# Homo sapiens PRRC2C (Protein PRRC2C) (entries 1 to 266 of 1066)

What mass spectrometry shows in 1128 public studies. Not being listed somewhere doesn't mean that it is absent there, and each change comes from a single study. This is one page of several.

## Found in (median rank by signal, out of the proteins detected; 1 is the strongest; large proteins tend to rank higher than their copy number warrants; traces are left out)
* cultured breast cell line | #62 of 6900 (1 study)
* RC-K8 cells | #71 of 7800 (1 study)
* fibroblasts (Homo sapiens with Human betaherpesvirus 5) | #73 of 6900 (1 study)
* NCI-H929 cells | #85 of 8500 (1 study)
* LM2 cells | #82 of 7400 (1 study)
* JJN-3 cells | #89 of 8400 (1 study)
* embryoid bodies | #100 of 7200 (1 study)
* 1BR3-hTERT cells | #120 of 7400 (1 study)
* MCF7 and T47D cells | #130 of 7400 (1 study)
* HaCaT cells (Homo sapiens with Human alphaherpesvirus 1) | #120 of 5800 (1 study)
* urothelial cells | #140 of 7500 (1 study)
* OCI-Ly1 cells | #140 of 7900 (1 study)
* GSC456 glioblastoma stem cells | #140 of 7000 (1 study)
* urothelial cells (Homo sapiens with BK polyomavirus) | #150 of 7500 (1 study)
* HFFF-TERT fibroblasts (Homo sapiens with Human betaherpesvirus 5) | #140 of 7000 (2 studies, 110 to 180)
* fibroblasts (Homo sapiens with Murine respirovirus) | #150 of 7300 (1 study)
* renal proximal tubular epithelial cells (Homo sapiens with BK polyomavirus) | #150 of 7500 (1 study)
* renal proximal tubular epithelial cells | #150 of 7500 (1 study)
* MEL202 R625G-DEG cells | #170 of 7900 (1 study)
* stem cell-derived cerebral organoids | #150 of 5600 (1 study)
* NALM-6 cells | #190 of 8100 (1 study)
* SNU-C5 cells | #200 of 8000 (1 study)
* BT-20 cells | #200 of 8100 (1 study)
* K029A cells | #180 of 6600 (1 study)
* Hep3B2.1-7 cells | #180 of 6600 (1 study)
* SNU-C5 cells (Homo sapiens with Escherichia coli) | #220 of 9100 (1 study)
* ovarian clear cell carcinoma cells | #180 of 6100 (1 study)
* D283 Med cells | #240 of 9600 (1 study)
* KBM-7 cells | #210 of 7500 (1 study)
* fibroblasts (Homo sapiens with human cytomegalovirus) | #200 of 6600 (1 study)
* iPSC-derived neural cells | #240 of 8300 (1 study)
* luminal progenitor cells | #200 of 5800 (1 study)
* osteosarcoma cells | #240 of 7100 (1 study)
* HFFF2 cells (Homo sapiens with Human betaherpesvirus 5) | #240 of 6800 (1 study)
* iPSC-derived neuronal cells | #260 of 7600 (1 study)
* bone marrow mesenchymal stem cells | #250 of 7100 (1 study)
* SNU-423 cells | #240 of 6600 (1 study)
* SW1990 cells | #250 of 7000 (1 study)
* cancer cell lines | #260 of 6900 (2 studies, 150 to 370)
* ABC-1 cells | #190 of 3300 (1 study)
* Panc 10.05 cells | #260 of 5500 (1 study)
* tumor | #280 of 6200 (1 study)
* NCI-H1568 cells | #300 of 7200 (1 study)
* giant cell tumor of bone cells | #300 of 7000 (1 study)
* SCC13 cells | #240 of 4400 (1 study)
* KM12L4a cells | #290 of 5600 (1 study)
* mammary xenograft tumor (Homo sapiens with Mus musculus) | #350 of 8100 (1 study)
* kidney tubular epithelial cells | #390 of 9200 (1 study)
* testis | #310 of 5700 (1 study)
* HLE-B3 cells | #280 of 4600 (1 study)
* BeWo b30 cells | #270 of 4000 (1 study)
* mesangial cells | #350 of 6800 (1 study)
* osteoblasts | #370 of 7100 (1 study)
* pericytes (Homo sapiens with Severe acute respiratory syndrome coronavirus 2) | #370 of 6500 (1 study)
* small airway | #240 of 2600 (1 study)
* T-ALL cells | #420 of 7500 (1 study)
* pericytes (Homo sapiens with Human immunodeficiency virus 1 with Severe acute respiratory syndrome coronavirus 2) | #400 of 6500 (1 study)
* GP2d cells | #400 of 6200 (1 study)
* TEX cells | #420 of 6800 (1 study)
* MM6 cells | #390 of 5900 (1 study)
* T2 cells | #350 of 4700 (1 study)
* naive pluripotent stem cells | #340 of 4300 (1 study)
* mammary epithelial and breast cancer cell lines | #350 of 4300 (1 study)
* UT-7 cells | #410 of 5900 (1 study)
* MDA-MB-231-LM2 cells | #410 of 5600 (1 study)
* Huh7 cells (Homo sapiens with MERS coronavirus) | #460 of 6900 (1 study)
* MD55A3 cells | #490 of 7700 (1 study)
* HFFF-TERT fibroblasts | #470 of 6900 (2 studies, 170 to 770)
* SKM-1 cells | #440 of 6000 (1 study)
* Mono-Mac-6 cells | #440 of 6000 (1 study)
* OCI-AML2 cells | #450 of 6100 (1 study)
* HFFF-TERT fibroblasts (Homo sapiens with Vaccinia virus) | #490 of 6900 (2 studies, 160 to 810)
* U937 cells | #450 of 5800 (5 studies, 210 to 2300)
* 293T cells (Homo sapiens with Severe acute respiratory syndrome coronavirus 2) | #510 of 7600 (1 study)
* KG-1 cells | #460 of 6000 (1 study)
* A549-hACE2 cells (Homo sapiens with Severe acute respiratory syndrome coronavirus 2) | #490 of 6700 (1 study)
* PL-21 cells | #460 of 5700 (1 study)
* AGS cells | #440 of 5300 (3 studies, 430 to 1100)
* Patu-T cells | #320 of 2800 (1 study)
* A549-hACE2 cells | #500 of 6700 (1 study)
* mesenchymal stem cells | #490 of 6300 (3 studies, 77 to 2100)
* OCI-AML5 cells | #480 of 5900 (1 study)
* RS4;11 cells | #490 of 5800 (1 study)
* SIG-M5 cells | #490 of 5800 (1 study)
* Flp-In T-REx 293 cells | #590 of 8300 (1 study)
* THP-1 macrophages (Homo sapiens with Vaccinia virus) | #550 of 7200 (1 study)
* AC16 cells (Homo sapiens with Severe acute respiratory syndrome coronavirus 2) | #440 of 4400 (1 study)
* Huh7 cells (Homo sapiens with SARS coronavirus) | #530 of 6500 (1 study)
* U1 cells (Homo sapiens with Human immunodeficiency virus 1) | #540 of 6400 (1 study)
* HFFF2 cells | #560 of 6700 (1 study)
* SET-2 cells | #540 of 5900 (1 study)
* HCCLM3 cells | #540 of 5800 (1 study)
* SD-1 cells | #540 of 5700 (1 study)
* KG-1a cells | #560 of 6000 (1 study)
* HK-2 cells (Homo sapiens with Severe acute respiratory syndrome coronavirus 2) | #470 of 4300 (1 study)
* SU.86.86 cells | #650 of 7900 (1 study)
* SKOV3-IP1 cells | #580 of 6300 (1 study)
* SK-MEL-28 cells | #770 of 11000 (1 study)
* NB1 cells | #680 of 8300 (2 studies, 140 to 1200)
* embryonic stem cells | #640 of 7100 (6 studies, 45 to 1900)
* OCI cells | #410 of 2900 (1 study)
* Huh7 cells (Homo sapiens with Severe acute respiratory syndrome coronavirus 2) | #590 of 5900 (2 studies, 560 to 620)
* pleura | #580 of 5500 (1 study)
* MCF7-TR cells | #280 of 1300 (1 study)
* HEL92.1.7 cells | #600 of 5800 (1 study)
* LNCaP AI cells | #650 of 6700 (1 study)
* Kasumi-1 cells | #560 of 5000 (2 studies, 290 to 840)
* TT cells | #730 of 8100 (1 study)
* MOLT-4 cells | #610 of 5600 (2 studies, 260 to 960)
* MDA-MB-468 cells | #610 of 5600 (5 studies, 400 to 1400)
* TIG-3 cells | #670 of 6700 (1 study)
* bone marrow mesenchymal progenitor cells | #480 of 3500 (1 study)
* A549-ACE2 cells | #620 of 5700 (3 studies, 450 to 1800)
* epithelium overlying fibroblastic foci | #410 of 2500 (1 study)
* CD34+ hematopoietic stem/progenitor cells | #700 of 7000 (1 study)
* Ewing sarcoma xenograft tumors (Homo sapiens with Mus musculus) | #630 of 5600 (1 study)
* 1321N1 cells | #880 of 11000 (1 study)
* iPSC-derived astrocytes (Homo sapiens with JC polyomavirus) | #750 of 7600 (1 study)
* retinal pigment epithelium | #730 of 7100 (1 study)
* SUM159PT cells | #650 of 5600 (5 studies, 170 to 2600)
* A549-ACE2 cells (Homo sapiens with Severe acute respiratory syndrome coronavirus 2) | #660 of 5700 (3 studies, 500 to 1700)
* A-498 cells | #650 of 5300 (2 studies, 340 to 960)
* PLB-985 cells | #690 of 5900 (1 study)
* pericytes | #720 of 6500 (1 study)
* cultured cancer cells | #840 of 8300 (1 study)
* H9 embryonic stem cells | #630 of 4600 (1 study)
* EOL-1 cells | #710 of 5900 (1 study)
* SK-N-BE(2) cells (Homo sapiens with Human alphaherpesvirus 3) | #700 of 5600 (1 study)
* valve interstitial cells | #820 of 7600 (1 study)
* NT2 cells | #740 of 6100 (2 studies, 540 to 940)
* pancreatic cancer cell lines | #560 of 3500 (1 study)
* neural progenitor cells | #820 of 7300 (3 studies, 570 to 2700)
* cervical squamous cell carcinoma cells | #770 of 6300 (1 study)
* SK-N-SH cells (Homo sapiens with Severe acute respiratory syndrome coronavirus 2) | #660 of 4600 (1 study)
* HEL cells | #720 of 5500 (1 study)
* hESC-derived organoids | #820 of 7200 (1 study)
* SK-OV-3 cells | #570 of 3400 (6 studies, 280 to 1400)
* KMS-34 cells | #670 of 4700 (1 study)
* lymphoma cell lines | #950 of 9100 (1 study)
* SCC61 cells | #570 of 3300 (1 study)
* LS180 cells | #1000 of 11000 (1 study)
* 293T cells | #740 of 5400 (2 studies, 520 to 950)
* synovial fibroblasts | #640 of 4100 (2 studies, 260 to 1000)
* LM3 cells | #730 of 5300 (1 study)
* JSQ-3 cells | #580 of 3300 (1 study)
* LS1034 cells | #900 of 7900 (1 study)
* KYSE-270 cells | #930 of 8300 (1 study)
* SEM cells | #920 of 8100 (1 study)
* Hs 578T cells | #780 of 5600 (2 studies, 740 to 820)
* ML-2 cells | #800 of 5800 (1 study)
* bladder cancer cell lines | #730 of 4900 (1 study)
* induced pluripotent stem cells | #890 of 7200 (19 studies, middle half 630 to 1300)
* B cells | #700 of 4400 (2 studies, 140 to 1200)
* THP-1 cells (Homo sapiens with Semliki Forest virus) | #740 of 4900 (1 study)
* Caco-2 cells (Homo sapiens with Severe acute respiratory syndrome coronavirus 2) | #760 of 5100 (4 studies, 660 to 900)
* MFM223 and MDA-MB-231 cells | #890 of 6900 (1 study)
* trophectoderm-like cells | #1000 of 8600 (1 study)
* HBEC3-KT cells | #730 of 4600 (1 study)
* spleen | #620 of 3200 (1 study)
* WM239A cells | #920 of 7200 (1 study)
* dermal microvascular endothelial cells | #880 of 6700 (2 studies, 400 to 1400)
* ChiPS4 cells | #680 of 3900 (1 study)
* HaCaT cells | #830 of 5800 (5 studies, 110 to 1200)
* BT-549 cells | #840 of 5900 (4 studies, 140 to 1800)
* ERα-CALUX cells | #750 of 4700 (1 study)
* HUVEC-CS cells | #840 of 5900 (1 study)
* WM-266-4 cells | #550 of 2500 (1 study)
* foreskin fibroblasts | #770 of 4900 (2 studies, 190 to 1400)
* Ewing sarcoma cells | #950 of 7300 (1 study)
* lentoid bodies | #1000 of 8700 (1 study)
* hTERT RPE-1 cells | #940 of 7100 (3 studies, 180 to 1900)
* N/TERT-1 keratinocytes | #920 of 6900 (1 study)
* RKO cells | #840 of 5600 (8 studies, middle half 630 to 1200)
* MNT-1 cells | #860 of 5800 (2 studies, 360 to 1400)
* lymphoblastoid cells | #680 of 3600 (2 studies, 73 to 1300)
* NT2-D1 cells | #790 of 4800 (1 study)
* HEK293T cells | #830 of 5300 (46 studies, middle half 430 to 1300)
* RCC4 cells | #920 of 6300 (1 study)
* liver sinusoidal endothelial cells | #950 of 6800 (1 study)
* iPSC-derived retinal pigment epithelium | #1000 of 7600 (1 study)
* Merkel cell carcinoma xenograft tumor (Homo sapiens with Mus musculus) | #1200 of 11000 (1 study)
* OV81.2 cells | #980 of 7200 (1 study)
* Mast97 cells | #1100 of 8700 (1 study)
* BJ-5ta cells | #930 of 6400 (1 study)
* bronchial epithelial cells (Homo sapiens with Severe acute respiratory syndrome coronavirus 2) | #850 of 5400 (1 study)
* urothelial tumoroids | #720 of 3800 (1 study)
* A2780 cells | #910 of 6100 (4 studies, 460 to 2200)
* ME-1 cells | #890 of 5800 (1 study)
* A549 cells (Homo sapiens with Influenza B virus) | #860 of 5300 (1 study)
* PNT1A cells | #860 of 5300 (1 study)
* OCI-AML3 cells | #840 of 5100 (2 studies, 400 to 1300)
* A1847 cells | #790 of 4400 (1 study)
* pancreatic neuroendocrine neoplasm | #1000 of 7000 (1 study)
* Burkitt lymphoma tumor | #840 of 4900 (1 study)
* Caco-2 cells | #870 of 5200 (5 studies, 700 to 1300)
* gastric cancer cell lines | #1000 of 7500 (1 study)
* OPM-2 cells | #1100 of 8100 (1 study)
* UM-UC-3 cells | #880 of 5200 (1 study)
* SQ20B cells | #700 of 3200 (1 study)
* COR-L24 cells | #1100 of 8500 (1 study)
* MDA-MB-231 cells | #830 of 4500 (35 studies, middle half 390 to 1300)
* MAST109 cells | #1200 of 8700 (1 study)
* C-28/I2 cells | #770 of 3800 (1 study)
* CHME3 cells | #770 of 3800 (1 study)
* bronchial epithelial cells (Homo sapiens with Severe acute respiratory syndrome-related coronavirus) | #920 of 5400 (1 study)
* JeKo-1 cells | #930 of 5500 (1 study)
* neural stem cells | #1200 of 8400 (2 studies, 660 to 1600)
* Huh1 cells | #970 of 5900 (2 studies, 720 to 1200)
* LP-1 cells | #1100 of 8100 (1 study)
* soleus muscle | #960 of 5800 (1 study)
* HFF-1 cells (Homo sapiens with Human betaherpesvirus 5) | #900 of 5100 (1 study)
* EA.hy926 cells | #1100 of 7900 (2 studies, 980 to 1300)
* iPSC-derived myoblasts | #980 of 5700 (1 study)
* low-grade serous ovarian carcinoma cell lines | #960 of 5500 (1 study)
* induced neurons | #1000 of 5900 (5 studies, 980 to 2600)
* A549 cells (Homo sapiens with Influenza A virus) | #1100 of 7100 (4 studies, 490 to 2300)
* glioma stem cells | #1100 of 7000 (3 studies, 1000 to 1300)
* A431/CCKBR cells | #780 of 3500 (1 study)
* KCNR cells | #1200 of 8700 (1 study)
* LX-2 cells | #1100 of 7300 (2 studies, 1000 to 1200)
* urothelial tumor cells | #810 of 3700 (1 study)
* T24 cells | #1000 of 5700 (3 studies, 370 to 1200)
* Huh7 cells | #1100 of 7300 (10 studies, middle half 900 to 1900)
* H460 cells | #930 of 4800 (2 studies, 890 to 960)
* OECM-1 cells | #1100 of 6700 (1 study)
* PC-3 cells | #1000 of 5800 (8 studies, middle half 630 to 1200)
* ES-2 cells | #950 of 4800 (1 study)
* trophectoderm stem cells | #760 of 3000 (1 study)
* RPMI-8226 cells | #1100 of 6200 (2 studies, 690 to 1500)
* Expi293F cells | #810 of 3400 (1 study)
* synovial membrane | #1200 of 7000 (1 study)
* 143B cells | #940 of 4500 (1 study)
* SW480 and SW620 cells | #850 of 3700 (1 study)
* 451Lu cells | #880 of 4000 (1 study)
* HPNE cells | #990 of 4900 (1 study)
* RPTEC/TERT1 cells | #820 of 3300 (2 studies, 580 to 1000)
* EBC-1 cells | #1200 of 7100 (1 study)
* RD cells | #1300 of 7700 (2 studies, 1200 to 1300)
* neuroblastoma cells | #750 of 2700 (2 studies, 630 to 860)
* skeletal muscle fibers | #760 of 2800 (2 studies, 760 to 770)
* A549 cells (Homo sapiens with Human adenovirus C serotype 5) | #1100 of 5600 (1 study)
* A375 cells | #1100 of 5800 (13 studies, middle half 860 to 1500)
* A549 cells (Homo sapiens with Severe acute respiratory syndrome coronavirus 2) | #920 of 4100 (4 studies, 730 to 2100)
* T-REx-293 cells | #1200 of 7100 (2 studies, 550 to 1900)
* HEK293 cells | #1100 of 5900 (48 studies, middle half 660 to 1500)
* SW620 cells | #1200 of 6700 (4 studies, 600 to 2300)
* RERF-LC-KJ cells | #840 of 3300 (1 study)
* SK-N-BE(2) cells | #1200 of 6600 (2 studies, 720 to 1700)
* iPSC-derived cardiomyocyte differentiation culture | #970 of 4400 (1 study)
* U2OS cells | #1100 of 5200 (18 studies, middle half 870 to 1300)
* 22Rv1 cells | #1100 of 5100 (8 studies, middle half 940 to 1200)
* P12-ICHIKAWA cells | #860 of 3300 (1 study)
* Caki-1 cells | #870 of 3400 (1 study)
* CCRF-CEM cells | #910 of 3600 (1 study)
* JHOC-5 cells | #1300 of 6900 (2 studies, 970 to 1500)
* PSN1 cells | #1400 of 8900 (1 study)
* MRC-5 cells | #900 of 3500 (1 study)
* T47D cells | #1100 of 5600 (5 studies, 690 to 1300)
* Calu-3 cells | #1300 of 7400 (2 studies, 1000 to 1600)
* SH-SY5Y cells | #1300 of 7300 (14 studies, middle half 1100 to 1900)
* PEER cells | #890 of 3400 (1 study)
* HAP1 cells | #1300 of 7000 (12 studies, middle half 480 to 1700)
* tumor pericytes | #1200 of 5600 (1 study)
* aortic smooth muscle cells | #1100 of 5300 (1 study)
* HPAC cells | #1000 of 4300 (2 studies, 730 to 1300)
* N/TERT keratinocytes | #1100 of 4700 (1 study)